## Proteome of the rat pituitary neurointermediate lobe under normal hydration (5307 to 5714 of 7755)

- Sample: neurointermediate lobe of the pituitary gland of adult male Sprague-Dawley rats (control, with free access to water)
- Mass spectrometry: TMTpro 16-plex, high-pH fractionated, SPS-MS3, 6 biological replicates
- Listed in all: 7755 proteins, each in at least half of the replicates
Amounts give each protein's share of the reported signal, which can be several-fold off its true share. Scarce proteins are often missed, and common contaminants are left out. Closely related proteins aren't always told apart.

Gnb4 (Guanine nucleotide-binding protein subunit beta-4): 32 ppm; Prss23 (Serine protease 23): 32 ppm; RGD1307947 (RNA ligase 1): 32 ppm; Ppp2r2d (Serine/threonine-protein phosphatase 2A 55 kDa regulatory subunit B): 32 ppm; Selenom (Selenoprotein M): 32 ppm; Igsf3 (Immunoglobulin superfamily, member 3): 32 ppm; Adck1 (AarF domain containing kinase 1 (Predicted)): 32 ppm; Gstm6 (Glutathione S-transferase): 32 ppm; Vti1b (Vesicle transport through interaction with t-SNAREs homolog 1B): 32 ppm; Pcp4l1 (Purkinje cell protein 4-like 1): 32 ppm; Papolb (Poly(A) polymerase): 32 ppm; Orc2 (Origin recognition complex subunit 2): 32 ppm; Tulp3 (Tubby-like protein): 32 ppm; Emc4 (ER membrane protein complex subunit 4): 32 ppm; Ptgds (Prostaglandin-H2 D-isomerase): 32 ppm; Tefm (Transcription elongation factor, mitochondrial): 32 ppm; Eci3 (Enoyl-CoA delta isomerase 2): 32 ppm.
Prkg1 (cGMP-dependent protein kinase): 32 ppm; Ppp1r18 (Protein phosphatase 1, regulatory subunit 18): 32 ppm; Chd8 (Chromodomain-helicase-DNA-binding protein 8): 32 ppm; Rab15 (Ras-related protein Rab-15): 32 ppm; Znf24 (Zinc finger protein 24): 32 ppm; Zfp592 (Zinc finger protein 592): 32 ppm; Ppan (Peter pan homolog): 32 ppm; Trim47 (Similar to Tripartite motif protein 47): 32 ppm; Sppl2a (Signal peptide peptidase-like 2A): 32 ppm; B3gnt2 (Hexosyltransferase): 32 ppm; Tk2 (Thymidine kinase 2): 32 ppm; Selenon (Selenoprotein N): 32 ppm; Get1 (Guided entry of tail-anchored proteins factor 1): 32 ppm; Crtc3 (CREB-regulated transcription coactivator 3): 32 ppm; Rph3al (Rab effector Noc2): 32 ppm; Abcd1 (ATP-binding cassette sub-family D member 1): 32 ppm; Rtf1 (Rtf1, Paf1/RNA polymerase II complex component, homolog (S. cerevisiae)): 32 ppm.
Foxo1 (Forkhead box protein O1): 32 ppm; Mvk (Mevalonate kinase): 32 ppm; Lamp2 (Lysosome-associated membrane glycoprotein 2): 32 ppm; Lig4 (DNA ligase): 32 ppm; Gpc3 (Glypican-3): 32 ppm; Zfp266 (Zinc finger protein 266): 32 ppm; Edc3 (Enhancer of mRNA-decapping protein 3): 32 ppm; Ccdc86 (Coiled-coil domain-containing protein 86): 32 ppm; Wasf1 (Actin-binding protein WASF1): 32 ppm; Agap3 (ArfGAP with GTPase domain, ankyrin repeat and PH domain 3): 32 ppm; Pigs (GPI-anchor transamidase component PIGS): 32 ppm; Ugt2b10 (UDP-glucuronosyltransferase): 32 ppm; Cavin3 (Caveolae-associated protein 3): 32 ppm; RGD1565685 (RGD1565685 protein): 32 ppm; Oas1a (2'-5' oligoadenylate synthase): 32 ppm; Smarcb1 (SWI/SNF-related matrix-associated actin-dependent regulator of chromatin subfamily B member 1): 32 ppm; Rnase4 (Ribonuclease 4): 32 ppm.
Mfap4 (Microfibril-associated glycoprotein 4-like): 32 ppm; Comtd1 (Catechol-O-methyltransferase domain containing 1 (Predicted), isoform CRA_a): 32 ppm; Gabra3 (Gamma-aminobutyric acid receptor subunit alpha-3): 32 ppm; Ecsit (Evolutionarily conserved signaling intermediate in Toll pathway, mitochondrial): 32 ppm; Golt1b (Golgi transport 1B): 32 ppm; Cstf1 (Cleavage stimulation factor subunit 1): 32 ppm; Nckap1l (NCK associated protein 1 like (Predicted)): 32 ppm; Fkbp11 (Peptidylprolyl isomerase): 32 ppm; Pcmtd1 (Protein-L-isoaspartate (D-aspartate) O-methyltransferase domain-containing 1): 32 ppm; Dazap1 (DAZ associated protein 1, isoform CRA_a): 32 ppm; Cuedc1 (CUE domain-containing 1): 32 ppm; Epg5 (Ectopic P-granules autophagy protein 5 homolog): 32 ppm; Col3a1 (Collagen alpha-1(III) chain): 32 ppm; ND3 (NADH-ubiquinone oxidoreductase chain 3): 32 ppm; Mdk (Midkine): 32 ppm; Dcun1d5 (DCN1-like protein 5): 32 ppm; Ubr7 (Ubiquitin protein ligase E3 component n-recognin 7): 31 ppm.
Ift172 (Intraflagellar transport protein 172 homolog): 31 ppm; LOC100361913 (Immortalization up-regulated protein-like): 31 ppm; Cpsf4 (Cleavage and polyadenylation specificity factor subunit 4): 31 ppm; Slc25a27 (Solute carrier family 25, member 27, isoform CRA_b): 31 ppm; Wif1 (Wnt inhibitory factor 1): 31 ppm; Dpy19l1 (Protein C-mannosyl-transferase DPY19L1): 31 ppm; Slc35e1 (Solute carrier family 35 member E1): 31 ppm; Fhl2 (Four and a half LIM domains protein 2): 31 ppm; Cyp4f17 (Cytochrome P450, family 4, subfamily f, polypeptide 17): 31 ppm; Lmbrd2 (LMBR1 domain-containing 2): 31 ppm; Mrps10 (28S ribosomal protein S10, mitochondrial): 31 ppm; Pycr1 (Pyrroline-5-carboxylate reductase): 31 ppm; Scaf11 (SR-related CTD-associated factor 11): 31 ppm; Gnai1 (Guanine nucleotide-binding protein G(i) subunit alpha-1): 31 ppm; Ssr3 (Translocon-associated protein subunit gamma): 31 ppm; Osbpl9 (Oxysterol-binding protein): 31 ppm; Nmi (N-myc (And STAT) interactor): 31 ppm.
Map7 (Microtubule-associated protein 7): 31 ppm; MGC94207 (UPF0598 protein C8orf82 homolog): 31 ppm; Atp2a3 (Calcium-transporting ATPase): 31 ppm; LOC681309 (Thrombospondin 3): 31 ppm; Spag6l (Sperm-associated antigen 6-like): 31 ppm; Lepre1 (Procollagen-proline 3-dioxygenase): 31 ppm; Slc38a2 (Sodium-coupled neutral amino acid symporter 2): 31 ppm; Cd99 (CD99 molecule (Xg blood group)): 31 ppm; Wdr70 (WD repeat-containing protein 70): 31 ppm; Gcat (Glycine C-acetyltransferase): 31 ppm; Efha1 (Calcium uptake protein 2, mitochondrial): 31 ppm; Bckdk (Branched-chain alpha-ketoacid dehydrogenase kinase): 31 ppm; Dnajc25 (DnaJ homolog subfamily C member 25): 31 ppm; Grwd1 (Glutamate-rich WD repeat-containing protein 1): 31 ppm; Taco1 (Translational activator of cytochrome c oxidase 1): 31 ppm; Gatsl2 (Cytosolic arginine sensor for mTORC1 subunit 2): 31 ppm; Uqcrb (Cytochrome b-c1 complex subunit 7): 31 ppm.
Ppp1r11 (E3 ubiquitin-protein ligase PPP1R11): 31 ppm; Znf830 (Zinc finger protein 830): 31 ppm; Khdrbs2 (KH domain-containing, RNA-binding, signal transduction-associated protein 2): 31 ppm; Dlg5 (Discs large MAGUK scaffold protein 5): 31 ppm; Cyth1 (Cyth1 protein): 31 ppm; Fam171a2 (Family with sequence similarity 171, member A2): 31 ppm; Srfbp1 (Serum response factor-binding protein 1): 31 ppm; Rpa2 (Replication protein A 32 kDa subunit): 31 ppm; Stk11ip (Serine/threonine-protein kinase 11-interacting protein): 31 ppm; Armc7 (Armadillo repeat-containing 7): 31 ppm; Pla2g15 (Lysosomal phospholipase A and acyltransferase): 31 ppm; Aven (Apoptosis and caspase activation inhibitor): 31 ppm; Fxyd6 (FXYD domain-containing ion transport regulator 6): 31 ppm; Cnnm1 (Cyclin M1 (Predicted)): 31 ppm; Tnip1 (RCG35421, isoform CRA_b): 31 ppm; Gtf3c5 (General transcription factor IIIC subunit 5): 31 ppm; Prrt2 (Proline-rich transmembrane protein 2): 31 ppm.
Zfp629 (Zinc finger protein 629): 31 ppm; Hlcs (Holocarboxylase synthetase): 31 ppm; Ggt1 (Glutathione hydrolase 1 proenzyme): 31 ppm; Atraid (All-trans retinoic acid-induced differentiation factor): 31 ppm; Mgst3 (Microsomal glutathione S-transferase 3): 31 ppm; Zak (Mitogen-activated protein kinase kinase kinase 20): 31 ppm; Ptbp2 (Polypyrimidine tract-binding protein 2): 31 ppm; Yif1a (Yip1 interacting factor homolog (S. cerevisiae)): 31 ppm; Dus2 (Dihydrouridine synthase 2): 31 ppm; Apod (Apolipoprotein D): 31 ppm; Ap3s1 (AP complex subunit sigma): 31 ppm; Creb1 (Cyclic AMP-responsive element-binding protein 1): 31 ppm; Thoc6 (THO complex subunit 6 homolog): 31 ppm; Trmt1 (tRNA (guanine(26)-N(2))-dimethyltransferase): 31 ppm; Cyb561 (Cytochrome b-561): 31 ppm; Btbd11 (BTB domain-containing 11): 31 ppm; Cyp2d4 (Cytochrome P450 2D4): 31 ppm.
Rbm5 (RNA-binding protein 5): 31 ppm; Tpk1 (Thiamine pyrophosphokinase): 31 ppm; Tmem35a (Novel acetylcholine receptor chaperone): 31 ppm; Gimap9 (GIMAP9): 31 ppm; B3galnt1 (UDP-GalNAc:beta-1,3-N-acetylgalactosaminyltransferase 1): 30 ppm; Ints10 (Integrator complex subunit 10): 30 ppm; Nudt3 (Diphosphoinositol polyphosphate phosphohydrolase 1): 30 ppm; Ap1s1 (AP complex subunit sigma): 30 ppm; Zdhhc13 (Palmitoyltransferase): 30 ppm; Agpat6 (Agpat6 protein): 30 ppm; Ubl7 (Bone marrow stromal cell-derived ubiquitin-like protein): 30 ppm; Snx21 (Sorting nexin family member 21): 30 ppm; Cox6a1 (Cytochrome c oxidase subunit 6A1, mitochondrial): 30 ppm; Ptprr (Protein-tyrosine-phosphatase): 30 ppm; Luc7l (LUC7-like): 30 ppm; Sf3b4 (Splicing factor 3B subunit 4): 30 ppm; Akap5 (A-kinase anchor protein 5): 30 ppm.
Pcdh9 (Protocadherin 9): 30 ppm; Nipsnap3b (Nipsnap homolog 3A (C. elegans)): 30 ppm; Pddc1 (Parkinson disease 7 domain containing 1 (Predicted), isoform CRA_a): 30 ppm; Ufm1 (Ubiquitin-fold modifier 1): 30 ppm; RGD1565363 (BolA family member 2): 30 ppm; Hspb11 (Heat shock protein family B (small), member 11): 30 ppm; Col4a6 (Collagen type IV alpha 6 chain): 30 ppm; Cachd1 (Cache domain-containing 1): 30 ppm; Tmem223 (Transmembrane protein 223): 30 ppm; Rnaset2 (Rnaset2 protein): 30 ppm; Serpina10 (Protein Z-dependent protease inhibitor): 30 ppm; Ppfia4 (Liprin-alpha-4): 30 ppm; Irf3 (Interferon regulatory factor 3): 30 ppm; Ap4b1 (AP complex subunit beta): 30 ppm; Kcnn3 (Potassium intermediate/small conductance calcium-activated channel, subfamily N, member 3, isoform CRA_a): 30 ppm; Ehmt2 (Euchromatic histone lysine methyltransferase 2): 30 ppm; Wdr45 (WD repeat domain phosphoinositide-interacting protein 4): 30 ppm.
Mapt (Microtubule-associated protein): 30 ppm; Dcp2 (mRNA-decapping enzyme 2-like): 30 ppm; Smim20 (Small integral membrane protein 20): 30 ppm; Ppp3cc (Serine/threonine-protein phosphatase): 30 ppm; LOC288978 (Similar to chromosome 2 open reading frame 76): 30 ppm; Ino80 (Chromatin-remodeling ATPase INO80): 30 ppm; Arid4b (AT-rich interactive domain-containing protein 4B): 30 ppm; Isyna1 (Inositol-3-phosphate synthase 1): 30 ppm; Hltf (Helicase-like transcription factor): 30 ppm; Lrch3 (Leucine-rich repeats and calponin homology domain-containing 3): 30 ppm; Timm17b (Mitochondrial import inner membrane translocase subunit TIM17): 30 ppm; Timmdc1 (Complex I assembly factor TIMMDC1, mitochondrial): 30 ppm; Rnasel (2',5'-oligoisoadenylate synthetase-dependent ribonuclease L): 30 ppm; Mrpl44 (Mitochondrial ribosomal protein L44): 30 ppm; Lama3 (Uncharacterized protein): 30 ppm; Cers5 (Ceramide synthase 5): 30 ppm; Timm10b (Mitochondrial import inner membrane translocase subunit Tim10 B): 30 ppm.
Pold4 (DNA polymerase delta 4, accessory subunit): 30 ppm; Nek6 (Serine/threonine-protein kinase Nek6): 30 ppm; Snx24 (Sorting nexin-24): 30 ppm; Mrps33 (Mitochondrial ribosomal protein S33): 30 ppm; Ppm1e (Protein phosphatase 1E): 30 ppm; Pdf (Peptide deformylase): 30 ppm; Slc22a17 (Solute carrier family 22 member 17): 30 ppm; Mrpl49 (39S ribosomal protein L49, mitochondrial): 30 ppm; Plekha5 (Pleckstrin homology domain-containing A5): 29 ppm; Rcor1 (REST corepressor 1): 29 ppm; Ncstn (Nicastrin): 29 ppm; Cwf19l2 (CWF19-like cell cycle control factor 2): 29 ppm; Gtl3 (Cilia- and flagella-associated protein 20): 29 ppm; Akap11 (A-kinase anchor protein 11): 29 ppm; Fez1 (Fasciculation and elongation protein zeta-1): 29 ppm; Ntrk2 (BDNF/NT-3 growth factors receptor): 29 ppm; Med24 (Mediator of RNA polymerase II transcription subunit 24): 29 ppm.
Gng4 (Guanine nucleotide-binding protein subunit gamma): 29 ppm; Rpl35 (Large ribosomal subunit protein uL29): 29 ppm; Haus7 (HAUS augmin-like complex, subunit 7): 29 ppm; Azin2 (Antizyme inhibitor 2): 29 ppm; Pcdhgb7 (Protocadherin gamma subfamily B, 7): 29 ppm; Gng10 (Guanine nucleotide-binding protein subunit gamma): 29 ppm; Mpz (Myelin protein P0): 29 ppm; Aars2 (Alanine--tRNA ligase): 29 ppm; Fam107b (Protein FAM107B): 29 ppm; Calcrl (Calcitonin gene-related peptide type 1 receptor): 29 ppm; Ntrk3 (NT-3 growth factor receptor): 29 ppm; Lztr1 (Leucine-zipper-like transcription regulator 1): 29 ppm; Pawr (PRKC apoptosis WT1 regulator protein): 29 ppm; Ehmt1 (Euchromatic histone lysine methyltransferase 1): 29 ppm; Igfbp4 (Insulin-like growth factor-binding protein 4): 29 ppm; Arl2bp (ADP-ribosylation factor-like protein 2-binding protein): 29 ppm; LOC100910872 (Hyaluronoglucosaminidase 3, isoform CRA_d): 29 ppm.
Galk1 (Galactokinase 1): 29 ppm; Sema7a (Sema domain, immunoglobulin domain (Ig), and GPI membrane anchor, (Semaphorin) 7A (Predicted)): 29 ppm; Zhx1 (Zinc fingers and homeoboxes protein 1): 29 ppm; Cma1 (Chymase): 29 ppm; Adipor1 (Adiponectin receptor 1): 29 ppm; Morc3 (MORC family CW-type zinc finger 3): 29 ppm; Dgat1 (O-acyltransferase): 29 ppm; Ttc25 (Tetratricopeptide repeat domain 25): 29 ppm; Uxt (Protein UXT): 29 ppm; Aif1l (Allograft inflammatory factor 1-like): 29 ppm; Arrb2 (Beta-arrestin-2): 29 ppm; Fam76a (Family with sequence similarity 76, member A): 29 ppm; Tpcn1 (Two pore calcium channel protein 1): 29 ppm; Gpkow (G patch domain and KOW motifs): 29 ppm; Dzank1 (Double zinc ribbon and ankyrin repeat-containing protein 1): 29 ppm; Mrps18a (Mitochondrial ribosomal protein S18A): 29 ppm; Mfap3l (Microfibrillar-associated protein 3-like): 29 ppm.
Pglyrp2 (Peptidoglycan recognition protein 2): 29 ppm; Vegfa (Vascular endothelial growth factor A): 29 ppm; Abca12 (ATP-binding cassette subfamily A member 12): 29 ppm; RGD1309077 (Mitochondrial rRNA methyltransferase 3): 29 ppm; Mgat1 (Alpha-1,3-mannosyl-glycoprotein 2-beta-N-acetylglucosaminyltransferase): 29 ppm; Mrps24 (Mitochondrial ribosomal protein S24): 29 ppm; Glyctk (Glycerate kinase): 29 ppm; Plpp3 (Phospholipid phosphatase 3): 29 ppm; Pfkfb4 (6-phosphofructo-2-kinase/fructose-2,6-bisphosphatase 4): 29 ppm; Rit2 (GTP-binding protein Rit2): 29 ppm; Igfbp3 (Insulin-like growth factor-binding protein 3): 29 ppm; Rhpn1 (Rhophilin, Rho GTPase-binding protein 1): 29 ppm; Cdk19 (Cell division cycle 2-like 6 (CDK8-like) (Predicted), isoform CRA_c): 29 ppm; Orc4 (Origin recognition complex subunit 4): 29 ppm; Sidt2 (SID1 transmembrane family member 2): 29 ppm; Tub (Tubby protein homolog): 29 ppm; Rer1 (Protein RER1): 29 ppm.
Vps37c (VPS37C subunit of ESCRT-I): 29 ppm; Map4k2 (Mitogen-activated protein kinase kinase kinase kinase 2): 29 ppm; Vrk2 (VRK serine/threonine kinase 2): 29 ppm; Cdh2 (Cadherin-2): 29 ppm; Apba1 (Amyloid beta (A4) protein-binding, family A, member 1, isoform CRA_a): 29 ppm; Kif21b (Kinesin-like protein KIF21B): 29 ppm; Ppp1ca (Serine/threonine-protein phosphatase PP1-alpha catalytic subunit): 29 ppm; Uck1 (Uridine-cytidine kinase): 29 ppm; Sh3bp5l (RCG34685, isoform CRA_b): 29 ppm; Edem3 (alpha-1,2-Mannosidase): 29 ppm; Cdc37l1 (Hsp90 co-chaperone Cdc37-like 1): 29 ppm; Dock3 (Dedicator of cyto-kinesis 3): 29 ppm; Rpl7l1 (Ribosomal protein L7-like 1): 29 ppm; Txnip (Thioredoxin-interacting protein): 28 ppm; Spred3 (Similar to SPRED-3 (Predicted), isoform CRA_a): 28 ppm; Polb (DNA polymerase beta): 28 ppm; Coq8b (Atypical kinase COQ8B, mitochondrial): 28 ppm.
Dgkd (Diacylglycerol kinase): 28 ppm; Cyp4f1 (Cytochrome P450 4F1): 28 ppm; Ttyh1 (Protein tweety homolog 1): 28 ppm; Dnah5 (Dynein axonemal heavy chain 5): 28 ppm; Sumo2l (Small ubiquitin-related modifier): 28 ppm; Hecw2 (HECT-type E3 ubiquitin transferase): 28 ppm; Khk (Ketohexokinase): 28 ppm; Spint2 (Serine peptidase inhibitor, Kunitz type, 2): 28 ppm; Ppp1r3d (Protein phosphatase 1 regulatory subunit): 28 ppm; Psd2 (Pleckstrin and Sec7 domain containing 2 (Predicted)): 28 ppm; Atp6v0c (V-type proton ATPase 16 kDa proteolipid subunit c): 28 ppm; Ttc28 (Tetratricopeptide repeat domain 28): 28 ppm; Mrps11 (Mitochondrial ribosomal protein S11): 28 ppm; Selrc1 (Cytochrome c oxidase assembly factor 7): 28 ppm; Cd276 (CD276 antigen): 28 ppm; Nell2 (Protein kinase C-binding protein NELL2): 28 ppm; Chchd1 (Coiled-coil-helix-coiled-coil-helix domain containing 1 (Predicted), isoform CRA_a): 28 ppm.
Larp6 (La ribonucleoprotein 6, translational regulator): 28 ppm; Ints5 (Integrator complex subunit 5): 28 ppm; Psmg3 (Proteasome assembly chaperone 3): 28 ppm; Cldn3 (Claudin-3): 28 ppm; Nfic (Nuclear factor 1): 28 ppm; Pisd (Phosphatidylserine decarboxylase proenzyme, mitochondrial): 28 ppm; Ripor2 (Rho family-interacting cell polarization regulator 2): 28 ppm; Rtl1 (Retrotransposon-like 1): 28 ppm; Smyd3 (SET and MYND domain containing 3): 28 ppm; Vamp5 (Vesicle-associated membrane protein 5): 28 ppm; Gorab (RAB6-interacting golgin): 28 ppm; Lgi2 (Lgi2 protein): 28 ppm; Dpp8 (Dipeptidylpeptidase 8): 28 ppm; Syngr1 (Synaptogyrin-1): 28 ppm; Rmnd1 (Required for meiotic nuclear division 1 homolog): 28 ppm; Fam151b (Fam151b protein): 28 ppm; Akr1c15 (Aldo-keto reductase family 1, member C15): 28 ppm.
Pik3ip1 (Phosphoinositide-3-kinase-interacting protein 1): 28 ppm; Cdh11 (Cadherin 11): 28 ppm; Pcbp4 (Poly(rC)-binding protein 4): 28 ppm; Ttr (Transthyretin): 28 ppm; Itpr3 (Inositol 1,4,5-trisphosphate-gated calcium channel ITPR3): 28 ppm; Hace1 (E3 ubiquitin-protein ligase HACE1): 28 ppm; Mmp19 (Matrix metallopeptidase 19): 28 ppm; Pnkd (PNKD metallo-beta-lactamase domain-containing): 28 ppm; Heatr6 (HEAT repeat-containing protein 6): 28 ppm; Rfx3 (Regulatory factor X3): 28 ppm; Heatr2 (Dynein, axonemal, assembly factor 5): 28 ppm; Col1a2 (Collagen alpha-2(I) chain): 28 ppm; Tex2 (Testis expressed gene 2): 28 ppm; Gdpd5 (Glycerophosphodiester phosphodiesterase domain-containing 5): 28 ppm; Gpr89b (G protein-coupled receptor 89B): 27 ppm; Stard5 (Similar to StAR-related protein 1-4E (Predicted), isoform CRA_a): 27 ppm; C1s (Complement C1s subcomponent): 27 ppm.
Lsm4 (U6 snRNA-associated Sm-like protein LSm4): 27 ppm; Rfc2 (Replication factor C subunit 2): 27 ppm; Cwc15 (Spliceosome-associated protein CWC15 homolog): 27 ppm; AChE (Carboxylic ester hydrolase): 27 ppm; Coq7 (NADPH-dependent 3-demethoxyubiquinone 3-hydroxylase, mitochondrial): 27 ppm; Ggcx (Gamma-glutamyl carboxylase): 27 ppm; Atg13 (Autophagy-related protein 13): 27 ppm; Cuta (Protein CutA): 27 ppm; Rnf185 (E3 ubiquitin-protein ligase RNF185): 27 ppm; Tbc1d22a (TBC1 domain family, member 22a): 27 ppm; Mcm2 (DNA replication licensing factor MCM2): 27 ppm; Riok3 (Serine/threonine-protein kinase RIO3): 27 ppm; Spryd3 (SPRY domain-containing 3): 27 ppm; Utp18 (UTP18 small subunit processome component): 27 ppm; LOC679091 (tRNA (guanine-N(7)-)-methyltransferase): 27 ppm; Gpam (Glycerol-3-phosphate acyltransferase 1, mitochondrial): 27 ppm; Ndufaf3 (NADH dehydrogenase [ubiquinone] 1 alpha subcomplex assembly factor 3): 27 ppm.
Spry4 (Sprouty RTK signaling antagonist 4): 27 ppm; Zfand1 (Uncharacterized protein RGD1309519_predicted): 27 ppm; Scaf1 (Splicing factor, arginine/serine-rich 19): 27 ppm; Ss18l1 (Calcium-responsive transcription coactivator): 27 ppm; Gnl3 (Guanine nucleotide-binding protein-like 3): 27 ppm; Maf1 (Repressor of RNA polymerase III transcription MAF1 homolog): 27 ppm; Pdgfrb (Platelet-derived growth factor receptor beta): 27 ppm; Sp3 (Sp3 transcription factor): 27 ppm; Cmip (C-Maf-inducing protein): 27 ppm; Parm1 (Castration induced prostatic apoptosis-related protein 1): 27 ppm; Ferry3 (FERRY endosomal RAB5 effector complex subunit 3): 27 ppm; Pyurf (Protein preY, mitochondrial): 27 ppm; Eif2d (Eukaryotic translation initiation factor 2D): 27 ppm; Cldn11 (Claudin): 27 ppm; Car4 (Carbonic anhydrase): 27 ppm; Eif4ebp2 (Eukaryotic translation initiation factor 4E binding protein 2, isoform CRA_b): 27 ppm; Cxxc1 (CXXC-type zinc finger protein 1): 27 ppm.
March5 (RING-type E3 ubiquitin transferase): 27 ppm; Npy (Neuropeptide Y): 27 ppm; Tdrd3 (Tudor domain-containing protein 3): 27 ppm; Ptdss2 (Phosphatidylserine synthase 2): 27 ppm; Mau2 (Cohesin loading complex subunit SCC4 homolog): 27 ppm; Zhx3 (Zinc fingers and homeoboxes protein 3): 27 ppm; Atf7ip (Activating transcription factor 7-interacting protein): 27 ppm; Hmces (Abasic site processing protein HMCES): 27 ppm; Abracl (ABRA C-terminal-like protein): 27 ppm; Tmem87b (Transmembrane protein 87B): 27 ppm; Dnajc24 (DnaJ heat shock protein family (Hsp40) member C24): 27 ppm; Pgm5 (Phosphoglucomutase-like protein 5): 27 ppm; Fmc1 (Protein FMC1 homolog): 27 ppm; Cd2bp2 (CD2 antigen (Cytoplasmic tail) binding protein 2 (Predicted), isoform CRA_a): 27 ppm; Cfap298 (Cilia- and flagella-associated protein 298): 27 ppm; Dnttip1 (Deoxynucleotidyltransferase terminal-interacting protein 1): 27 ppm; Postn (Periostin): 27 ppm.
Pgs1 (CDP-diacylglycerol--glycerol-3-phosphate 3-phosphatidyltransferase): 27 ppm; Ppp3cb (Serine/threonine-protein phosphatase 2B catalytic subunit beta isoform): 27 ppm; Snupn (Snurportin-1): 27 ppm; Uap1 (UDP-N-acetylglucosamine pyrophosphorylase 1): 27 ppm; Mtrr (Methionine synthase reductase): 27 ppm; Ints14 (Integrator complex subunit 14): 27 ppm; Ift57 (Intraflagellar transport protein 57 homolog): 27 ppm; Pard3 (Partitioning defective 3 homolog): 27 ppm; Ebag9 (Receptor-binding cancer antigen expressed on SiSo cells): 27 ppm; Nfkb2 (Nuclear factor kappa B subunit 2): 27 ppm; Bloc1s3 (Biogenesis of lysosome-related organelles complex 1 subunit 3): 27 ppm; Kri1 (Protein KRI1 homolog): 27 ppm; Unc119b (Similar to Unc-119 protein homolog (Retinal protein 4) (RRG4) (Predicted), isoform CRA_a): 27 ppm; C1r (Complement subcomponent C1r): 26 ppm; Cry1 (Cryptochrome-1): 26 ppm; C1qb (Adiponectin a): 26 ppm; Pitx1 (Pituitary homeobox 1): 26 ppm.
Gatad2a (GATA zinc finger domain-containing 2A): 26 ppm; Cpa2 (Carboxypeptidase A2): 26 ppm; Slc35a1 (Solute carrier family 35 (CMP-sialic acid transporter), member 1 (Predicted)): 26 ppm; Gtf3c6 (General transcription factor 3C subunit 6): 26 ppm; Dad1 (Dolichyl-diphosphooligosaccharide--protein glycosyltransferase subunit DAD1): 26 ppm; Ccnh (Cyclin-H): 26 ppm; Rbm27 (RNA-binding motif protein 27): 26 ppm; Ehbp1l1 (EH domain-binding protein 1-like 1): 26 ppm; Fam92a1 (Family with sequence similarity 92 member A): 26 ppm; Jag2 (Protein jagged-2): 26 ppm; Mtfr1l (Mitochondrial fission regulator 1-like): 26 ppm; LOC100911713 (Protein C10): 26 ppm; Pou2f1 (POU domain protein): 26 ppm; Syngr3 (Synaptogyrin 3): 26 ppm; Tbx19 (T-box 19 (Predicted)): 26 ppm; Selenop (Selenoprotein P): 26 ppm; Ugt1a6 (UDP-glucuronosyltransferase): 26 ppm.